== M0Z2U6 – Uncharacterized protein, Hordeum vulgare ==

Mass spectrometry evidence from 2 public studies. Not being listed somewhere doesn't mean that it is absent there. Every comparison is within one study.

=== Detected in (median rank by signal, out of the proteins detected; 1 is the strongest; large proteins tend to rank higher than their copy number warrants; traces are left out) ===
* root  rank 110 of 1900 (1 study)
* shoot  rank 940 of 1800 (1 study)

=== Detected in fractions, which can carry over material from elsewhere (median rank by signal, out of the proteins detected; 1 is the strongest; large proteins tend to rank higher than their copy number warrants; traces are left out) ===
* root tip, chromosomes  rank 830 of 3400 (1 study)
* root tip, chromosome-depleted fraction  rank 1000 of 4200 (1 study)

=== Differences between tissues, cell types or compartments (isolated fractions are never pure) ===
* shoot vs root, untreated [Hordeum vulgare]: 9x lower (n=3)